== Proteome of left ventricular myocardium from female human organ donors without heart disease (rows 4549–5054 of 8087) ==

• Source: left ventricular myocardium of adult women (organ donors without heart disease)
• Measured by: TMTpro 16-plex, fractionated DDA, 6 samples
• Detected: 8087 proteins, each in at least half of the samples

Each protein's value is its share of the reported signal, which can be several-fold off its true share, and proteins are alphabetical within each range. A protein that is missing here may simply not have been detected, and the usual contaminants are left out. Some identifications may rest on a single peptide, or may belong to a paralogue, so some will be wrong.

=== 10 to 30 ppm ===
• ABCD1, ATP-binding cassette sub-family D member 1
• ABI2, Abl interactor 2
• ADD2, Beta-adducin
• AKAP11, A-kinase anchor protein 11
• ALG5, Dolichyl-phosphate beta-glucosyltransferase
• AMPH, Amphiphysin
• ANTXR2, Anthrax toxin receptor 2
• AQP1, Aquaporin-1
• ASDURF, ASNSD1 upstream open reading frame protein
• BAZ1B, Tyrosine-protein kinase BAZ1B
• BMI1, Polycomb complex protein BMI-1
• BST1, ADP-ribosyl cyclase/cyclic ADP-ribose hydrolase 2
• BTN2A1, Butyrophilin subfamily 2 member A1
• C1RL, Complement C1r subcomponent-like protein
• C2orf88, Small membrane A-kinase anchor protein
• CARD8, Caspase recruitment domain-containing protein 8
• CARNS1, Carnosine synthase 1
• CCDC28B, Coiled-coil domain-containing protein 28B
• CCN1, CCN family member 1
• CD248, Endosialin
• CFAP20, Cilia- and flagella-associated protein 20
• CIAO2A, Cytosolic iron-sulfur assembly component 2A
• CNTN2, Contactin-2
• CTNNAL1, Alpha-catulin
• CYTH1, Cytohesin-1
• DDX20, Probable ATP-dependent RNA helicase DDX20
• DGKZ, Diacylglycerol kinase zeta
• DHX16, Pre-mRNA-splicing factor ATP-dependent RNA helicase DHX16
• DMXL1, DmX-like protein 1
• DPCD, Protein DPCD
• DVL3, Segment polarity protein dishevelled homolog DVL-3
• DYRK1A, Dual specificity tyrosine-phosphorylation-regulated kinase 1A
• ELP4, Elongator complex protein 4
• EPHB4, Ephrin type-B receptor 4
• F3, Tissue factor
• FAM110B, Protein FAM110B
• GAR1, H/ACA ribonucleoprotein complex subunit 1
• GDPD1, Lysophospholipase D GDPD1
• GLMN, Glomulin
• GON7, EKC/KEOPS complex subunit GON7
• GSDMD, Gasdermin-D
• GTF2F1, General transcription factor IIF subunit 1
• GTPBP10, GTP-binding protein 10
• HERC1, Probable E3 ubiquitin-protein ligase HERC1
• HSF1, Heat shock factor protein 1
• HSPA6, Heat shock 70 kDa protein 6
• IGF1R, Insulin-like growth factor 1 receptor
• IGHV3-49, Immunoglobulin heavy variable 3-49
• IGHV4-4, Immunoglobulin heavy variable 4-4
• IGLV9-49, Immunoglobulin lambda variable 9-49
• IREB2, Iron-responsive element-binding protein 2
• KCNAB2, Voltage-gated potassium channel subunit beta-2
• LIPE, Hormone-sensitive lipase
• MAN2B1, Lysosomal alpha-mannosidase
• MAPK12, Mitogen-activated protein kinase 12
• MBD3, Methyl-CpG-binding domain protein 3
• MEAK7, MTOR-associated protein MEAK7
• MFSD10, Major facilitator superfamily domain-containing protein 10
• MIDEAS, Mitotic deacetylase-associated SANT domain protein
• MINDY2, Ubiquitin carboxyl-terminal hydrolase MINDY-2
• MON2, Protein MON2 homolog
• MSH2, DNA mismatch repair protein Msh2
• N4BP1, NEDD4-binding protein 1
• NCF4, Neutrophil cytosol factor 4
• NDE1, Nuclear distribution protein nudE homolog 1
• NFKBIB, NF-kappa-B inhibitor beta
• NPY, Pro-neuropeptide Y
• NTHL1, Endonuclease III-like protein 1
• NUP35, Nucleoporin NUP35
• PARN, Poly(A)-specific ribonuclease PARN
• PBRM1, Protein polybromo-1
• PIP4P1, Type 1 phosphatidylinositol 4,5-bisphosphate 4-phosphatase
• POLR2D, DNA-directed RNA polymerase II subunit RPB4
• POMP, Proteasome maturation protein
• PPP1R14A, Protein phosphatase 1 regulatory subunit 14A
• PRCP, Lysosomal Pro-X carboxypeptidase
• PSPH, Phosphoserine phosphatase
• PTPMT1, Phosphatidylglycerophosphatase and protein-tyrosine phosphatase 1
• RAB24, Ras-related protein Rab-24
• RAB6B, Ras-related protein Rab-6B
• RBM42, RNA-binding protein 42
• RCCD1, RCC1 domain-containing protein 1
• RGS6, Regulator of G-protein signaling 6
• RING1, E3 ubiquitin-protein ligase RING1
• RPRD2, Regulation of nuclear pre-mRNA domain-containing protein 2
• RSC1A1, Regulatory solute carrier protein family 1 member 1
• SCAF4, SR-related and CTD-associated factor 4
• SEC11A, Signal peptidase complex catalytic subunit SEC11A
• SLC1A3, Excitatory amino acid transporter 1
• SLC25A30, Kidney mitochondrial carrier protein 1
• SLC30A1, Proton-coupled zinc antiporter SLC30A1
• SLC38A10, Solute carrier family 38 member 10
• SLC4A7, Sodium bicarbonate cotransporter 3
• SMARCA4, SWI/SNF-related matrix-associated actin-dependent regulator of chromatin subfamily A member 4
• SRF, Serum response factor
• STAG1, Cohesin subunit SA-1
• STRN4, Striatin-4
• SUGCT, Succinyl-CoA:glutarate CoA-transferase
• SYPL2, Synaptophysin-like protein 2
• TAB1, TGF-beta-activated kinase 1 and MAP3K7-binding protein 1
• TCEAL3, Transcription elongation factor A protein-like 3
• TDRD3, Tudor domain-containing protein 3
• THBD, Thrombomodulin
• TMOD2, Tropomodulin-2
• TRIO, Triple functional domain protein
• TRUB2, Pseudouridylate synthase TRUB2, mitochondrial
• UBP1, Upstream-binding protein 1
• UCKL1, Uridine-cytidine kinase-like 1
• USP11, Ubiquitin carboxyl-terminal hydrolase 11
• VPS8, Vacuolar protein sorting-associated protein 8 homolog
• WDR13, WD repeat-containing protein 13
• WDR33, pre-mRNA 3' end processing protein WDR33
• ZC2HC1A, Zinc finger C2HC domain-containing protein 1A
• ZC3H4, Zinc finger CCCH domain-containing protein 4
• ZDHHC5, Palmitoyltransferase ZDHHC5
• ZMYM4, Zinc finger MYM-type protein 4

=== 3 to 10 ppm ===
• ABCA2, ATP-binding cassette sub-family A member 2
• ABCD2, ATP-binding cassette sub-family D member 2
• ABTB2, Ankyrin repeat and BTB/POZ domain-containing protein 2
• ACBD6, Acyl-CoA-binding domain-containing protein 6
• ACE, Angiotensin-converting enzyme
• ACOT2, Acyl-coenzyme A thioesterase 2, mitochondrial
• ACTC1, Actin, alpha cardiac muscle 1
• ADCK5, Uncharacterized aarF domain-containing protein kinase 5
• ADGRL2, Adhesion G protein-coupled receptor L2
• AFAP1, Actin filament-associated protein 1
• AFAP1L2, Actin filament-associated protein 1-like 2
• AGA, N(4)-(beta-N-acetylglucosaminyl)-L-asparaginase
• AGPAT5, 1-acyl-sn-glycerol-3-phosphate acyltransferase epsilon
• AIF1L, Allograft inflammatory factor 1-like
• AKTIP, AKT-interacting protein
• ALOX5AP, Arachidonate 5-lipoxygenase-activating protein
• AMPD2, AMP deaminase 2
• ANAPC7, Anaphase-promoting complex subunit 7
• ANGPTL2, Angiopoietin-related protein 2
• ANKLE2, Ankyrin repeat and LEM domain-containing protein 2
• ANKRD28, Serine/threonine-protein phosphatase 6 regulatory ankyrin repeat subunit A
• ANO10, Anoctamin-10
• ANO5, Anoctamin-5
• AP4M1, AP-4 complex subunit mu-1
• APOL3, Apolipoprotein L3
• APPL2, DCC-interacting protein 13-beta
• ARHGAP18, Rho GTPase-activating protein 18
• ARHGAP21, Rho GTPase-activating protein 21
• ARHGAP23, Rho GTPase-activating protein 23
• ARHGAP26, Rho GTPase-activating protein 26
• ARL6IP4, ADP-ribosylation factor-like protein 6-interacting protein 4
• ASB2, Ankyrin repeat and SOCS box protein 2
• ATG12, Ubiquitin-like protein ATG12
• BCAS3, BCAS3 microtubule associated cell migration factor
• BCL2L2, Bcl-2-like protein 2
• BET1L, BET1-like protein
• BID, BH3-interacting domain death agonist
• BORCS6, BLOC-1-related complex subunit 6
• BRD3, Bromodomain-containing protein 3
• C19orf47, Uncharacterized protein C19orf47
• C20orf27
• C2orf69, Mitochondrial protein C2orf69
• C4orf3
• CADM3, Cell adhesion molecule 3
• CALCRL, Calcitonin gene-related peptide type 1 receptor
• CAMK1, Calcium/calmodulin-dependent protein kinase type 1
• CAMLG, Guided entry of tail-anchored proteins factor CAMLG
• CASP10, Caspase-10
• CBL, E3 ubiquitin-protein ligase CBL
• CCDC12, Coiled-coil domain-containing protein 12
• CD47, Leukocyte surface antigen CD47
• CDH11, Cadherin-11
• CDK5, Cyclin-dependent kinase 5
• CDR2L, Cerebellar degeneration-related protein 2-like
• CERS4, Ceramide synthase 4
• CIAO2B, Cytosolic iron-sulfur assembly component 2B
• CLC, Galectin-10
• CNOT11, CCR4-NOT transcription complex subunit 11
• CNOT4, CCR4-NOT transcription complex subunit 4
• COX16, Cytochrome c oxidase assembly protein COX16 homolog, mitochondrial
• CPN2, Carboxypeptidase N subunit 2
• CPSF2, Cleavage and polyadenylation specificity factor subunit 2
• CRLF3, Cytokine receptor-like factor 3
• CRTAP, Cartilage-associated protein
• CTBP2, C-terminal-binding protein 2
• CTCF, Transcriptional repressor CTCF
• CTDP1, RNA polymerase II subunit A C-terminal domain phosphatase
• CTSS, Cathepsin S
• CUTC, Copper homeostasis protein cutC homolog
• CWF19L1, CWF19-like protein 1
• CXorf38, Uncharacterized protein CXorf38
• CYP51A1, Lanosterol 14-alpha demethylase
• DAAM2, Disheveled-associated activator of morphogenesis 2
• DAPK2, Death-associated protein kinase 2
• DCLK2, Serine/threonine-protein kinase DCLK2
• DDX58
• DECR2, Peroxisomal 2,4-dienoyl-CoA reductase [(3E)-enoyl-CoA-producing]
• DEGS1, Sphingolipid delta(4)-desaturase DES1
• DENND5A, DENN domain-containing protein 5A
• DHCR24, Delta(24)-sterol reductase
• DHRSX, Polyprenol dehydrogenase
• DICER1, Endoribonuclease Dicer
• DIDO1, Death-inducer obliterator 1
• DNAAF10, Dynein axonemal assembly factor 10
• DNAH5, Dynein axonemal heavy chain 5
• DNAJC1, DnaJ homolog subfamily C member 1
• DNAJC16, DnaJ homolog subfamily C member 16
• DNAJC2, DnaJ homolog subfamily C member 2
• DNAJC21, DnaJ homolog subfamily C member 21
• DNAJC9, DnaJ homolog subfamily C member 9
• DNMBP, Dynamin-binding protein
• DOHH, Deoxyhypusine hydroxylase
• DPP4, Dipeptidyl peptidase 4
• DUSP12, Dual specificity protein phosphatase 12
• DVL2, Segment polarity protein dishevelled homolog DVL-2
• ECSCR, Endothelial cell-specific chemotaxis regulator
• EDC3, Enhancer of mRNA-decapping protein 3
• EFR3B, Protein EFR3 homolog B
• EIF1AX, Eukaryotic translation initiation factor 1A, X-chromosomal
• EIF2AK4, eIF-2-alpha kinase GCN2
• EIF4E2, Eukaryotic translation initiation factor 4E type 2
• EIF4ENIF1, Eukaryotic translation initiation factor 4E transporter
• ELN, Elastin
• ELP2, Elongator complex protein 2
• ERBB2, Receptor tyrosine-protein kinase erbB-2
• ERBIN, Erbin
• EVL, Ena/VASP-like protein
• EXD2, Exonuclease 3'-5' domain-containing protein 2
• EXOSC1, Exosome complex component CSL4
• EXOSC8, Exosome complex component RRP43
• EXTL3, Exostosin-like 3
• F8A1, 40-kDa huntingtin-associated protein
• FADD, FAS-associated death domain protein
• FAM118B, Protein FAM118B
• FAM169A, Soluble lamin-associated protein of 75 kDa
• FAM241A, Uncharacterized protein FAM241A
• FBXL8, F-box/LRR-repeat protein 8
• FBXO22, F-box only protein 22
• FCHSD2, F-BAR and double SH3 domains protein 2
• FGFR1, Fibroblast growth factor receptor 1
• FIP1L1, Pre-mRNA 3'-end-processing factor FIP1
• FMO4, Dimethylaniline monooxygenase [N-oxide-forming] 4
• GABPB1, GA-binding protein subunit beta-1
• GALNS, N-acetylgalactosamine-6-sulfatase
• GBP4, Guanylate-binding protein 4
• GDE1, Glycerophosphodiester phosphodiesterase 1
• GDPGP1, GDP-D-glucose phosphorylase 1
• GHDC, GH3 domain-containing protein
• GIMAP7, GTPase IMAP family member 7
• GJA3, Gap junction alpha-3 protein
• GLB1, Beta-galactosidase
• GNB5, Guanine nucleotide-binding protein subunit beta-5
• GNPDA2, Glucosamine-6-phosphate deaminase 2
• GOLPH3L, Golgi phosphoprotein 3-like
• GPALPP1, GPALPP motifs-containing protein 1
• GPKOW, G-patch domain and KOW motifs-containing protein
• GTF3C4, General transcription factor 3C polypeptide 4
• GTPBP4, GTP-binding protein 4
• HAAO, 3-hydroxyanthranilate 3,4-dioxygenase
• HACD2, Very-long-chain (3R)-3-hydroxyacyl-CoA dehydratase 2
• HAT1, Histone acetyltransferase type B catalytic subunit
• HECTD4, Probable E3 ubiquitin-protein ligase HECTD4
• HLA-DPA1, HLA class II histocompatibility antigen, DP alpha 1 chain
• HLA-DPB1, HLA class II histocompatibility antigen, DP beta 1 chain
• HLA-DRB1, HLA class II histocompatibility antigen, DRB1 beta chain
• HMGB3, High mobility group protein B3
• HMGN5, High mobility group nucleosome-binding domain-containing protein 5
• HOMER2, Homer protein homolog 2
• HPR, Haptoglobin-related protein
• HRAS, GTPase HRas
• HVCN1, Voltage-gated hydrogen channel 1
• IFIT2, Interferon-induced protein with tetratricopeptide repeats 2
• IGF2, Insulin-like growth factor 2
• IGHD, Immunoglobulin heavy constant delta
• IGHV5-51, Immunoglobulin heavy variable 5-51
• IGLL1, Immunoglobulin lambda-like polypeptide 1
• IGLV8-61, Immunoglobulin lambda variable 8-61
• IK, Protein Red
• IKBKB, Inhibitor of nuclear factor kappa-B kinase subunit beta
• INPP5B, Type II inositol 1,4,5-trisphosphate 5-phosphatase
• INTS3, Integrator complex subunit 3
• INTS4, Integrator complex subunit 4
• IQSEC1, IQ motif and SEC7 domain-containing protein 1
• ISLR, Immunoglobulin superfamily containing leucine-rich repeat protein
• ITFG1, T-cell immunomodulatory protein
• ITGAM, Integrin alpha-M
• ITGAX, Integrin alpha-X
• JMY, Junction-mediating and -regulatory protein
• KALRN, Kalirin
• KATNAL1, Katanin p60 ATPase-containing subunit A-like 1
• KCNJ8, ATP-sensitive inward rectifier potassium channel 8
• KCTD10, BTB/POZ domain-containing adapter for CUL3-mediated RhoA degradation protein 3
• KIF13B, Kinesin-like protein KIF13B
• KIF2A, Kinesin-like protein KIF2A
• KIF3A, Kinesin-like protein KIF3A
• KRAS, GTPase KRas
• LARP4, La-related protein 4
• LCN2, Neutrophil gelatinase-associated lipocalin
• LGMN, Legumain
• LIN7C, Protein lin-7 homolog C
• LITAF, Lipopolysaccharide-induced tumor necrosis factor-alpha factor
• LMBRD1, Lysosomal cobalamin transport escort protein LMBD1
• LPCAT3, Lysophospholipid acyltransferase 5
• LRIG1, Leucine-rich repeats and immunoglobulin-like domains protein 1
• LRRC10, Leucine-rich repeat-containing protein 10
• LTBP3, Latent-transforming growth factor beta-binding protein 3
• LTV1, Protein LTV1 homolog
• LXN, Latexin
• MACROH2A2, Core histone macro-H2A.2
• MALSU1, Mitochondrial assembly of ribosomal large subunit protein 1
• MAPKAP1, Target of rapamycin complex 2 subunit MAPKAP1
• MARCKSL1, MARCKS-related protein
• MARK3, MAP/microtubule affinity-regulating kinase 3
• MCF2L, Guanine nucleotide exchange factor DBS
• MDN1, Midasin
• MED29, Mediator of RNA polymerase II transcription subunit 29
• METTL13, eEF1A lysine and N-terminal methyltransferase
• METTL14, N(6)-adenosine-methyltransferase non-catalytic subunit METTL14
• METTL17, Ribosome assembly protein METTL17, mitochondrial
• MICAL2, [F-actin]-monooxygenase MICAL2
• MIEF2, Mitochondrial dynamics protein MID49
• MIGA2, Mitoguardin 2
• MINPP1, Multiple inositol polyphosphate phosphatase 1
• MKLN1, Muskelin
• MLF2, Myeloid leukemia factor 2
• MLST8, Target of rapamycin complex subunit LST8
• MMGT1, ER membrane protein complex subunit 5
• MMP9, Matrix metalloproteinase-9
• MPZL1, Myelin protein zero-like protein 1
• MRPL42, Large ribosomal subunit protein mL42
• MRPL54, Large ribosomal subunit protein mL54
• MRPL57, Large ribosomal subunit protein mL63
• MTERF2, Transcription termination factor 2, mitochondrial
• MTG2, Mitochondrial ribosome-associated GTPase 2
• MTMR11, Myotubularin-related protein 11
• MTURN, Maturin
• MVB12A, Multivesicular body subunit 12A
• NAGLU, Alpha-N-acetylglucosaminidase
• NAT10, RNA cytidine acetyltransferase
• NBN, Nibrin
• NCF2, Neutrophil cytosol factor 2
• NCKIPSD, NCK-interacting protein with SH3 domain
• NCOA5, Nuclear receptor coactivator 5
• NCOR1, Nuclear receptor corepressor 1
• NEGR1, Neuronal growth regulator 1
• NEK1, Serine/threonine-protein kinase Nek1
• NELFE, Negative elongation factor E
• NFX1, Transcriptional repressor NF-X1
• NRBP2, Nuclear receptor-binding protein 2
• NSRP1, Nuclear speckle splicing regulatory protein 1
• NUAK1, NUAK family SNF1-like kinase 1
• NUP43, Nucleoporin Nup43
• NUP50, Nuclear pore complex protein Nup50
• OCRL, Inositol polyphosphate 5-phosphatase OCRL
• P3H1, Prolyl 3-hydroxylase 1
• PALD1, Paladin
• PALS1, Protein PALS1
• PAPSS1, Bifunctional 3'-phosphoadenosine 5'-phosphosulfate synthase 1
• PARP4, Protein mono-ADP-ribosyltransferase PARP4
• PARP9, Protein mono-ADP-ribosyltransferase PARP9
• PAXIP1, PAX-interacting protein 1
• PCBP3, Poly(rC)-binding protein 3
• PCOLCE2, Procollagen C-endopeptidase enhancer 2
• PCYOX1L, Prenylcysteine oxidase 1-like
• PDE5A, cGMP-specific 3',5'-cyclic phosphodiesterase
• PDIA5, Protein disulfide-isomerase A5
• PDLIM4, PDZ and LIM domain protein 4
• PEX1, Peroxisomal ATPase PEX1
• PEX10, Peroxisome biogenesis factor 10
• PEX5, Peroxisomal targeting signal 1 receptor
• PHACTR2, Phosphatase and actin regulator 2
• PHAX, Phosphorylated adapter RNA export protein
• PLD3, 5'-3' exonuclease PLD3
• PLP2, Proteolipid protein 2
• PLPP1, Phospholipid phosphatase 1
• POLB, DNA polymerase beta
• POLR2H, DNA-directed RNA polymerases I, II, and III subunit RPABC3
• POLR3B, DNA-directed RNA polymerase III subunit RPC2
• PPIG, Peptidyl-prolyl cis-trans isomerase G
• PPIL4, Peptidyl-prolyl cis-trans isomerase-like 4
• PPP1R11, E3 ubiquitin-protein ligase PPP1R11
• PPP1R1C, Protein phosphatase 1 regulatory subunit 1C
• PPP2R3B, Serine/threonine-protein phosphatase 2A regulatory subunit B'' subunit beta
• PPP4C, Serine/threonine-protein phosphatase 4 catalytic subunit
• PPP4R2, Serine/threonine-protein phosphatase 4 regulatory subunit 2
• PRCC, Proline-rich protein PRCC
• PRPF4B
• PRPSAP1, Phosphoribosyl pyrophosphate synthase-associated protein 1
• PRRC2B, Protein PRRC2B
• PRTN3, Myeloblastin
• PSMG2, Proteasome assembly chaperone 2
• PTGS1, Prostaglandin G/H synthase 1
• PTPN2, Tyrosine-protein phosphatase non-receptor type 2
• PTPN3, Tyrosine-protein phosphatase non-receptor type 3
• PTPRA, Receptor-type tyrosine-protein phosphatase alpha
• PTPRS, Receptor-type tyrosine-protein phosphatase S
• PUM1, Pumilio homolog 1
• QRICH1, Transcriptional regulator QRICH1
• RAB27A, Ras-related protein Rab-27A
• RAB31, Ras-related protein Rab-31
• RAB3D, Ras-related protein Rab-3D
• RALYL, RNA-binding Raly-like protein
• RANGRF, Ran guanine nucleotide release factor
• RAPGEF2, Rap guanine nucleotide exchange factor 2
• RARRES2, Retinoic acid receptor responder protein 2
• RBM28, RNA-binding protein 28
• RBM4, RNA-binding protein 4
• RBM6, RNA-binding protein 6
• RBMS1, RNA-binding motif, single-stranded-interacting protein 1
• RCN3, Reticulocalbin-3
• RELL1, RELT-like protein 1
• RFC5, Replication factor C subunit 5
• RGCC, Regulator of cell cycle RGCC
• RHOB, Rho-related GTP-binding protein RhoB
• RMDN2, Regulator of microtubule dynamics protein 2
• RMND1, Required for meiotic nuclear division protein 1 homolog
• RNASEH2B, Ribonuclease H2 subunit B
• RNASET2, Ribonuclease T2
• RNMT, mRNA cap guanine-N(7) methyltransferase
• RPL26L1, Ribosomal protein uL24-like
• RPL36A, Large ribosomal subunit protein eL42
• RPS26, Small ribosomal subunit protein eS26
• RRAGD, Ras-related GTP-binding protein D
• RRS1, Ribosome biogenesis regulatory protein homolog
• RTL8C
• SCAF11, Protein SCAF11
• SCOC, Short coiled-coil protein
• SDF2L1, Stromal cell-derived factor 2-like protein 1
• SELENOM, Selenoprotein M
• SERPINA10, Protein Z-dependent protease inhibitor
• SERPINB8, Serpin B8
• SERPINE1, Plasminogen activator inhibitor 1
• SF3B5, Splicing factor 3B subunit 5
• SF3B6, Splicing factor 3B subunit 6
• SIK3, Serine/threonine-protein kinase SIK3
• SIPA1, Signal-induced proliferation-associated protein 1
• SLC25A40, Mitochondrial glutathione transporter SLC25A40
• SLC29A1, Equilibrative nucleoside transporter 1
• SLC38A1, Sodium-coupled neutral amino acid symporter 1
• SLC38A2, Sodium-coupled neutral amino acid symporter 2
• SLC7A6OS, Probable RNA polymerase II nuclear localization protein SLC7A6OS
• SLC9A6, Sodium/hydrogen exchanger 6
• SMARCA1, SWI/SNF-related matrix-associated actin-dependent regulator of chromatin subfamily A member 1
• SMARCD3, SWI/SNF-related matrix-associated actin-dependent regulator of chromatin subfamily D member 3
• SMIM15, Small integral membrane protein 15
• SMNDC1, Survival of motor neuron-related-splicing factor 30
• SMPD4, Sphingomyelin phosphodiesterase 4
• SNX4, Sorting nexin-4
• SOS1, Son of sevenless homolog 1
• SREK1, Splicing regulatory glutamine/lysine-rich protein 1
• STK11IP, Serine/threonine-protein kinase 11-interacting protein
• STX6, Syntaxin-6
• SUGP1, SURP and G-patch domain-containing protein 1
• SYN2, Synapsin-2
• SZT2, KICSTOR complex protein SZT2
• TAF7, Transcription initiation factor TFIID subunit 7
• TANK, TRAF family member-associated NF-kappa-B activator
• TARBP2, RISC-loading complex subunit TARBP2
• TBC1D23, TBC1 domain family member 23
• TBC1D2B, TBC1 domain family member 2B
• TBC1D8, TBC1 domain family member 8
• TBCK, TBC domain-containing protein kinase-like protein
• TCEA3, Transcription elongation factor A protein 3
• TECPR2, Tectonin beta-propeller repeat-containing protein 2
• TEK, Angiopoietin-1 receptor
• THOC5, THO complex subunit 5
• TMCO4, Transmembrane and coiled-coil domain-containing protein 4
• TMEM119, Transmembrane protein 119
• TMEM38A, Trimeric intracellular cation channel type A
• TOP3B, DNA topoisomerase 3-beta-1
• TOR1A, Torsin-1A
• TOR1B, Torsin-1B
• TP53BP2, Apoptosis-stimulating of p53 protein 2
• TRAF6, TNF receptor-associated factor 6
• TRAM1, Translocating chain-associated membrane protein 1
• TRAPPC1, Trafficking protein particle complex subunit 1
• TRAPPC2L, Trafficking protein particle complex subunit 2-like protein
• TRIM23, E3 ubiquitin-protein ligase TRIM23
• TRIM3, Tripartite motif-containing protein 3
• TRIT1, tRNA dimethylallyltransferase
• TSPAN18, Tetraspanin-18
• TSPYL1, Testis-specific Y-encoded-like protein 1
• TSR2, Pre-rRNA-processing protein TSR2 homolog
• TSSC4, U5 small nuclear ribonucleoprotein TSSC4
• TTC27, Tetratricopeptide repeat protein 27
• TUBA1C, Tubulin alpha-1C chain
• TXLNG, Gamma-taxilin
• UBAP1, Ubiquitin-associated protein 1
• UBE2L6, Ubiquitin/ISG15-conjugating enzyme E2 L6
• UBL3, Ubiquitin-like protein 3
• URI1, Unconventional prefoldin RPB5 interactor 1
• USP22, Ubiquitin carboxyl-terminal hydrolase 22
• UVRAG, UV radiation resistance-associated gene protein
• VAMP8, Vesicle-associated membrane protein 8
• VWA5A, von Willebrand factor A domain-containing protein 5A
• WASF3, Actin-binding protein WASF3
• WDR5, WD repeat-containing protein 5
• XAB2, Pre-mRNA-splicing factor SYF1
• YIPF4, Protein YIPF4
• YIPF5, Protein YIPF5
• ZBTB20, Zinc finger and BTB domain-containing protein 20
• ZBTB47, Zinc finger and BTB domain-containing protein 47
• ZC3H14, Zinc finger CCCH domain-containing protein 14
• ZC3H18, Zinc finger CCCH domain-containing protein 18
• ZC3HC1, Zinc finger C3HC-type protein 1
• ZFYVE21, Zinc finger FYVE domain-containing protein 21
• ZNF512, Zinc finger protein 512
• ZNFX1, NFX1-type zinc finger-containing protein 1
• ZSCAN18, Zinc finger and SCAN domain-containing protein 18
• ZYG11B, Protein zyg-11 homolog B